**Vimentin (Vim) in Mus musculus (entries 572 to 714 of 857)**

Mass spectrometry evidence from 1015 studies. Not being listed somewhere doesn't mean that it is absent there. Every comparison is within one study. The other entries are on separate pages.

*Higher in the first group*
  epithelial Dhps deletion vs floxed control, both infected with Citrobacter rodentium [isolated colonic epithelial cells of mice]: 1.8x (n=3)
  C. rodentium-attached vs non-attached cells, CRM12 infection at 6 dpi [EpCAM+ colonic epithelial cells sorted from distal colon of C57BL/6 mice]: 1.8x (n=3)
  lysolecithin lesion at 7 dpi vs no injection [corpus callosum of mice]: 21x (n=4)
  lysolecithin lesion at 14 dpi vs no injection [corpus callosum of mice]: 14x (n=5)
  CYLD-deficient vs wild-type, day 3 of reprogramming [mouse embryonic fibroblasts and early iPSC colonies during reprogramming with Yamanaka factors]: 1.7x (n=3)
  serum/LIF steady state vs 2iL ground state [mouse E14Tg2a embryonic stem cells]: 2.2x (n=3)
  CHIR99021 only (PD0325901 withdrawn) for 1 day vs 2iL [mouse E14Tg2a embryonic stem cells]: 1.5x (n=3)
  NOD vs B6 strain background [mouse embryonic stem cell lines cultured in 2i medium without feeders]: 1.4x (n=9)
  4 weeks high-fat diet then 4 weeks chow vs 8 weeks regular chow [epididymal visceral white adipose tissue of mice]: 1.6x (n=5)
  Elp3 knockout vs control, both DMSO [mouse EPP2 pancreatic cancer cells with doxycycline-induced Cas9]: 1.6x (n=5)
  Elp3 knockout vs control, both with 50 nM rapamycin [mouse EPP2 pancreatic cancer cells with doxycycline-induced Cas9]: 1.8x (n=5)
  nephrin immunization vs PBS control [isolated glomeruli from kidneys of mice]: 1.6x (n=6)
  Bud23 knockout (Mck-Cre) vs Cre-negative littermate control [hearts of 26-day-old Bud23 fl/fl mice]: 1.5x (n=3)
  heterozygous Chchd10 mutant knock-in vs wild type [heart tissue of mice]: 2.7x (n=4)
  AAV wild-type Rbm20 vs PBS, in wild-type mice [hearts of mice]: 2.2x (n=4)
  desmin knock-out vs wild type [left ventricular cardiac tissue of six-month-old mice]: 2.2x (n=5)
  Rbm20 P635L knock-in vs wild type [NP-40 soluble fraction of left ventricles of 14-17 week old mice]: 1.3x (n=6)
  7 days after traumatic brain injury vs sham [dentate gyrus bottom of the hippocampus of mice, laser-microdissected]: 9.3x (n=3)
  Tg-SwDI vs wild type, both placebo treated [hippocampus of female mice]: 2.3x (n=4)
  day 4 neutrophils vs day 0 progenitors, control cells [neutrophils differentiated from mouse Hoxb8 cells for 4 days vs mouse Hoxb8 cell-derived progenitors, before differentiation]: 2.7x (n=3)
  Schistosoma mansoni infection (7 weeks) vs uninfected [paraffin-embedded ileum of female C57BL/6 mice]: 2.6x (n=3)
  Pam3CSK4 priming then transfected Kdo2-lipid A vs untreated [immortalized bone-marrow-derived macrophages from mice]: 1.5x (n=3)
  high-fat diet-induced obesity vs chow-fed control [inguinal white adipose tissue of adult male C57BL/6J mice]: 2.7x (n=5)
  unilateral ureteral obstruction vs sham operation [kidney of adult mice]: 9x (n=5)
  liver-specific Uox knockout vs control [kidney of mice with hepatocyte-specific Uox deletion and control mice]: 2.3x (n=6)
  K6W-Ub transgenic vs wild type, at postnatal day 1 [whole lenses of postnatal day 1 C57BL/6J mice]: 2.1x (n=3)
  AML1-ETO-driven vs MLL-AF9-driven leukemia [leukemia stem cell-enriched GFP+Kit+ bone marrow cells from mice transplanted with LSK cells transduced with an oncogene]: 5.3x (n=4)
  Slc6a6 (TauT) knockout vs wild type [Lin-negative leukemia stem cells sorted from spleens of leukemic mice]: 1.9x (n=5)
  DEN-induced tumor vs nontumor tissue of DEN-treated mice [mitochondria isolated from liver of adult C3H/HeJ mice]: 3.8x (n=9)
  CDAHFD vs regular chow [liver of mice]: 1.6x (n=6)
  Fbxl4 knockout vs wild type [liver of 1-year-old mice]: 1.7x (n=3)
  CCl4 vs olive oil control [liver of male C57BL/6 mice]: 1.9x (n=3)
  MYC-driven hepatocellular carcinoma (MYC on) vs normal liver (MYC off) [liver of LAP-tTA/tetO-MYC mice]: 9.3x (n=9)
  NRF1 knockout vs control [liver of adult C57BL/6 mice]: 2x (n=12)
  hepatocyte Tsc1 knockout vs wild type [livers of adult female mice after 24 h fasting]: 1.3x (n=4)
  hepatocyte Tsc1 knockout with RagA GTP vs wild type [livers of adult female mice after 24 h fasting]: 2.3x (n=4)
  advanced NASH (fibrotic) vs normal [liver of mice]: 2.7x (n=8)
  high-fat diet vs regular chow diet, 6 months [liver of Ldlr-deficient mice]: 2.8x (n=6)
  hepatocyte-specific Atg7 knockout vs control [cytoplasmic fraction of livers from 3-month-old C57BL/6 mice]: 2.8x
  hepatocyte Atg7 knockout with p62 S351A vs control [cytoplasmic fraction of livers from 3-month-old C57BL/6 mice]: 3.4x
  fast food-mimicking diet vs low-fat diet, both at 22 °C for 24 weeks [liver of adult male mice]: 1.9x (n=6)
  lorlatinib vs DMSO [mouse lung tumor-derived cells expressing Eml4-Alk variant 1]: 1.8x (n=4)
  p38a deletion (4-hydroxytamoxifen) vs ethanol vehicle [mouse mammary tumour cells with a conditional p38a (Mapk14) allele, SILAC-labelled cultures]: 2.3x (n=7)
  day 21 vs day 7 of osteogenic differentiation [matrix vesicles isolated from extracellular matrix of MC3T3-E1 mouse osteoblast cultures]: 1.4x (n=3)
  osmotic stress (sucrose 450 mosm/L, 24 h) vs control medium, both mock transfected [mouse embryonic fibroblast (MEF) cells]: 1.8x (n=5)
  osmotic stress (sucrose 450 mosm/L, 24 h) vs control medium, both Bpgm knockdown [mouse embryonic fibroblast (MEF) cells]: 1.5x (n=5)
  APP NL-G-F knock-in vs wild type, 12 months old [CD11b-positive microglia isolated from cerebrum of mice]: 2.3x (n=3)
  Cln3Δex7/8 homozygous vs control, at 12 months of age [acutely isolated (CD11b MACS) microglia from mice]: 3.2x (n=4)
  RNF185 shRNA knockdown vs empty pLKO vector control [mouse prostate cancer MPC3 cells]: 2.2x (n=3)
  cerulein-induced acute pancreatitis vs sham [pancreas of mice]: 1.6x (n=6)
  beta-cell Vps41 knockout vs floxed control [pancreatic islets of female mice]: 2.3x (n=3)
  AdipoR1 knockout vs wild type [neural retina of mice]: 2x (n=6)
  rd10 retinal degeneration vs wild type [retinas of young adult C57BL/6J mice raised in the dark until P28 then in cyclic light]: 2x (n=6)
  Pkp2 conditional knockout vs control [right ventricle of mice]: 2.7x (n=5)
  high-fat diet, L-NAME and chronic hypoxia vs standard chow diet [right ventricle of adult mice]: 1.9x (n=4)
  chronic hypoxia vs standard chow diet (normoxia) [right ventricle of adult mice]: 1.8x (n=4)
  spinal cord injury (7 days) vs sham [spinal cord of mice]: 3.5x (n=3)
  fluvastatin pre-treatment vs none, both LPS + IL-4 in cholesterol-free medium [splenic B cells from adult C57BL/6J mice]: 1.5x (n=4)
  R6/2 vs non-carrier, both with astrocyte-targeted ZFP [striatum of mice]: 1.6x (n=3)
  high-fat diet vs control diet [subcutaneous white adipose tissue of adult male C57BL/6 mice]: 2.3x (n=6)
  high-fat diet in low responders vs control diet [subcutaneous white adipose tissue of adult male C57BL/6 mice]: 2.5x (n=5)
  smooth muscle-specific LRP1 knockout vs wild type [superior mesenteric artery of 14-week-old mice]: 2.3x (n=4)
  embryonic day 14.5 vs embryonic day 12.5 [laser-capture microdissected tail tendon bundles of C57BL/6 mouse embryos]: 2.6x (n=3)
  corneal abrasion (18 h) vs basal, in Pax6+/- mutant mice [tears of adult male mice]: 5x (n=5)
  human aromatase overexpression (AROM+) vs wild type [testis of 11-month-old male mice]: 4x (n=3)
  NHWD870 (4 mg/kg, 3 weeks) vs untreated [testis of six-week-old male C57 mice]: 2.1x (n=3)
  proximal tubule megalin deletion vs Cre-negative control, before cardiac arrest and CPR [24 h urine collections from adult LRP2(fl/fl);apoE-Cre mice]: 3.4x (n=2)

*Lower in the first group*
  trametinib plus nintedanib (3 days) vs untreated [secreted proteins in concentrated culture supernatant of mouse 9091 pancreatic cancer cells]: 2.6x (n=3)
  trametinib plus nintedanib (7 days) vs untreated [secreted proteins in concentrated culture supernatant of mouse 9091 pancreatic cancer cells]: 2.4x (n=3)
  day 15 vs day 13 [amniotic fluid of mouse fetuses]: 2.4x (n=3)
  day 17 vs day 11 [amniotic fluid of mouse fetuses]: 4.7x (n=3)
  LPS + IL-4 stimulation vs naive [primary B cells from mouse lymph nodes, activated in culture]: 2.7x (n=3)
  activated vs naive [primary B cells from mouse lymph nodes]: 2.7x (n=3)
  LPS and IL-4 (24 h) vs naive [CD19+ B cells sorted from lymph nodes of adult C57BL/6 mice]: 2.2x (n=3)
  anti-CD40 (40 h) vs naive [B cells purified from lymph nodes of adult C57BL/6 mice]: 1.5x (n=3)
  anti-CD40 + IL-4 (40 h) vs naive [B cells purified from lymph nodes of adult C57BL/6 mice]: 3.4x (n=3)
  anti-IgM (40 h) vs naive [B cells purified from lymph nodes of adult C57BL/6 mice]: 4.4x (n=3)
  anti-IgM + anti-CD40 (40 h) vs naive [B cells purified from lymph nodes of adult C57BL/6 mice]: 5.6x (n=3); this study has 2 more such comparisons
  M1 polarisation vs M0, wild-type macrophages [conditioned medium (secretome) of cultured wild-type mouse bone marrow-derived macrophages]: 1.6x (n=4)
  4 weeks vs 1 week of age [brain of C57BL/6J mice]: 2x (n=9)
  3 months vs 1 month old, wild type [crude synaptic vesicle fraction from brains of mice]: 3x (n=3)
  cold (6 °C) for 24 h vs thermoneutrality (30 °C) [crude mitochondrial fraction from brown adipose tissue of adult mice]: 1.8x (n=3)
  cold (6 °C) for 3 days vs thermoneutrality (30 °C) [crude mitochondrial fraction from brown adipose tissue of adult mice]: 1.6x (n=3)
  cold (6 °C) for 7 days vs thermoneutrality (30 °C) [crude mitochondrial fraction from brown adipose tissue of adult mice]: 1.6x (n=3)
  24 h anti-CD3/CD28 activation vs resting, wild type [naive CD4 T cells sorted from lymph nodes of mice]: 1.7x (n=3)
  CD3/CD28 stimulation for 48 h vs not stimulated, Foxk1 knockout [CD8+ T cells from wild-type mice]: 4.8x (n=4)
  day 3 vs day 0 of reprogramming, wild-type [mouse embryonic fibroblasts and early iPSC colonies during reprogramming with Yamanaka factors]: 3x (n=3)
  day 3 vs day 0 of reprogramming, CYLD-deficient [mouse embryonic fibroblasts and early iPSC colonies during reprogramming with Yamanaka factors]: 3.6x (n=3)
  48 h of epiblast-like cell induction vs untreated [mouse embryonic stem cells (E14TG2a) differentiated towards epiblast-like cells]: 2.6x (n=4)
  72 h of epiblast-like cell induction vs untreated [mouse embryonic stem cells (E14TG2a) differentiated towards epiblast-like cells]: 6x (n=4)
  epiblast-like stem cells (72 h) vs 2iL ground state [mouse E14Tg2a embryonic stem cells]: 2.6x (n=3)
  2iL to serum/LIF for 3 days vs 2iL [mouse E14Tg2a embryonic stem cells]: 1.8x (n=3)
  2iL to serum/LIF for 7 days vs 2iL [mouse E14Tg2a embryonic stem cells]: 3.8x (n=3)
  PD0325901 only (CHIR99021 withdrawn) for 3 days vs 2iL [mouse E14Tg2a embryonic stem cells]: 1.6x (n=3)
  Klhl13 and Dusp9 heterozygous deletion vs XX wild type [female 1.8 XX mouse embryonic stem cells]: 1.8x (n=6)
  mTOR inhibitor (48 h) vs untreated [mouse E14 embryonic stem cells]: 2.6x (n=3)
  epiblast-like cells (48 h differentiation) vs naive embryonic stem cells, both wild type [epiblast-like cells differentiated for 48 h from mouse J1 embryonic stem cells vs naive mouse J1 embryonic stem cells cultured in 2i/LIF]: 4.3x (n=3)
  72 h vs 0 h [mouse embryonic stem cell-derived gastruloids]: 2.3x (n=3)
  48 h vs 0 h [mouse embryonic stem cell-derived gastruloids]: 1.8x (n=3)
  Ssbp1 knockout vs control [ultrapure mitochondria isolated from hearts of 17-week-old mice]: 1.8x (n=5)
  Ant1 knockout vs wild type [hearts of C57BL/6J mice]: 2x (n=3)
  Sindbis-eGFP vector (72 h) vs PBS injection [organotypic hippocampal slice cultures from C57BL/6 mouse pups]: 1.7x (n=6)
  LPS (6 h) vs untreated [immortalized mouse macrophages (wild type)]: 1.6x (n=3)
  LPS (24 h) vs untreated [immortalized mouse macrophages (wild type)]: 1.8x (n=3)
  LPS (6 h) vs untreated, in MARCKS knockout cells [immortalized mouse macrophages with CRISPR MARCKS knockout]: 1.5x (n=3)
  LPS (24 h) vs untreated, in MARCKS knockout cells [immortalized mouse macrophages with CRISPR MARCKS knockout]: 1.7x (n=3)
  wild-type Citrobacter rodentium infection vs uninfected [intestinal epithelial cells isolated from the colon of mice]: 1.4x (n=2)
  differentiated enterocyte-like state (Wnt inhibition with IWP-2) vs crypt-like state (Wnt stimulation with CHIR99021) [culture medium of mini-gut organoids grown from mouse Lgr5+ intestinal stem cells]: 1.6x (n=2)
  4 weeks vs 1 week of age [kidney of C57BL/6J mice]: 2.6x (n=10)
  ethanol vs untreated, in wild-type cells [mouse kidney medullary (KM) cells]: 1.9x (n=3)
  NPLC0393 vs no NPLC0393, both with CCl4 [liver of male C57BL/6 mice]: 1.5x (n=3)
  4 weeks vs 1 week of age [liver of C57BL/6J mice]: 2.5x (n=10)
  Ndufs4 knockout vs non-targeting control [allograft tumors of mouse melanoma cells grown in C57BL/6 mice]: 1.4x (n=4)
  tirapazamine-resistant subline (kept in 5 µM tirapazamine) vs parental line [mouse MH22a hepatoma cells]: 1.3x (n=3)
  monocytic MDSC vs TAM [purified monocytic myeloid-derived suppressor cells differentiated ex vivo from bone marrow of C57BL/6 mice vs ex vivo differentiated bone marrow-derived myeloid cells of C57BL/6 mice cultured in B16F0-MCSF conditioned medium]: 3.4x (n=3)
  24 h activation with anti-CD3/CD28 vs resting, young mice [naive CD4+ T cells purified from spleens of mice]: 3x (n=3)
  E15.5 vs E14 [neocortex lysate of CD-1 mice]: 1.5x (n=3)
  Mettl9 knockout vs wild type [neural stem cells differentiated in culture from mouse E14 embryonic stem cells]: 2.9x (n=3)
  24 h 2D culture of primary hepatocytes vs whole liver [primary hepatocytes isolated from liver of adult male C57BL/6NTac mice and 2D-cultured vs liver of adult male C57BL/6NTac mice]: 16x (n=8)

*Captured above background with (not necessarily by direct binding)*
  TurboID-expressing cells vs untransduced cells, both with biotin and PBS [streptavidin pull-downs of biotinylated proteins from BV-2 mouse microglia expressing TurboID alone vs streptavidin pull-downs of biotinylated proteins from untransduced BV-2 mouse microglia]: 17x (n=3)
  Aldh1l1-TurboID astrocyte pull-down vs no-TurboID control pull-down [streptavidin pull-downs from cortex of adult mice]: 2.7x (n=5)
  alpha-adducin pull-down vs control IgG [co-immunoprecipitates from cultured mouse hippocampal neurons (DIV 20)]: quantified only in adducin bait (n=2)
  TurboID pull-down vs general negative control [TurboID streptavidin pull-downs from mouse embryonic fibroblast cells]: 2.4x (n=5)
  BirA*-LSD1 pull-down vs BirA*-NLS, before retinoic acid [streptavidin pull-downs from mouse embryonic stem cells stably expressing BirA* fusion proteins]: 4.7x (n=4)
  anti-SPOCD1 IP from K464A mutant testes vs control rabbit serum IP [immunoprecipitates from E16.5 foetal testes of mice]: 12x (n=3)
  HDAC6 pull-down in wild-type vs HDAC6 knockout cells, both treated with MG132 [anti-HDAC6 pull-downs from mouse fibroblast cells]: 120x (n=3)
  RACK2 pull-down vs beads without RACK2, both with 10 uM KIKIC peptide [pull-downs with avidin beads from mouse liver lysate]: 2.9x (n=2)
  ECM enrichment vs non-enriched lysate [lung tissue of mice]: 2.1x (n=6, technical repeats)
  poly(A:U) vs poly(U) [nucleic acid affinity pull-downs from lysates of mouse RAW 264.7 macrophages]: 3.4x (n=4)
  anti-DDX41 pull-down from wild-type vs IgG control pull-down [anti-DDX41 or IgG immunoprecipitates from mouse retina]: 22x (n=4)

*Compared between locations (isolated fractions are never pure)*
  big EVs vs small EVs [Mus musculus 4T1 cells]: 2.1x higher (n=3)
  abscess interface vs cortex, 10 days post infection [Mus musculus]: 9.8x higher (n=2)
  brain capillary fraction vs whole brain lysate [Mus musculus]: 7.5x higher (n=4)
  isolated brain endothelial cells vs full brain tissue [Mus musculus]: 18x higher (n=4)
  FnBPA5-positive vs FnBPA5-negative regions [Salmonella-infected cecal mucosa of adult C57BL/6 mice, laser-capture microdissected, day 3 after infection]: 2.2x higher (n=4)
  cerebellum vs hippocampus, males [Mus musculus synaptic membranes]: 3.7x higher (n=4)
  cerebellum vs frontal cortex [Mus musculus]: 4x higher (n=8)
  GFP-positive interneurons vs GFP-negative cells, both from sham mice [Mus musculus]: 2.4x lower (n=6)
  GFP-positive interneurons vs GFP-negative cells, both sham [Mus musculus]: 1.5x lower (n=6)
  cTECs vs mTECs [Mus musculus]: 2x lower (n=3)
  dentate gyrus granule cells vs CA pyramidal cells [Mus musculus]: 2.9x higher (n=2)
  dorsal spinal cord vs dorsal root ganglia [Mus musculus]: 3.8x lower (n=6)
  BFP-positive vs reporter-negative cells [FACS-sorted cells from mouse embryonic stem cell-derived gastruloids]: 1.8x lower (n=3)